Glucosinolate hydrolysis products in summer-harvested red cabbage heads (Brassica oleracea cv. Integro)

Heads of the red cabbage cultivar 'Integro' were harvested from field plots in late July. They were homogenised in water and incubated so that endogenous myrosinase could hydrolyse the glucosinolates, and the volatile breakdown products were extracted and measured by GC-MS. Glucosinolate hydrolysis gives health-associated isothiocyanates or, when specifier proteins are present, nitriles and epithionitriles.

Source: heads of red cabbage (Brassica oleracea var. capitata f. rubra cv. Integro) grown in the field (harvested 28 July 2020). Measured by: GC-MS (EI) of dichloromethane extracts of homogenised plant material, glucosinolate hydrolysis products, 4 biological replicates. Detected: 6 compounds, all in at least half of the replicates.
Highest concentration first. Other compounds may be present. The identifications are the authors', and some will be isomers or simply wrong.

Sulforaphane; Iberin; 3-Hydroxypentenenitrile; 5-(Methylsulfinyl)pentanenitrile; Allyl isothiocyanate; 3-Butenyl isothiocyanate.

Sulforaphane, the isothiocyanate formed from glucoraphanin, is the most abundant product detected, followed by iberin. Together with allyl and 3-butenyl isothiocyanate, isothiocyanates outweigh the nitriles in this summer material.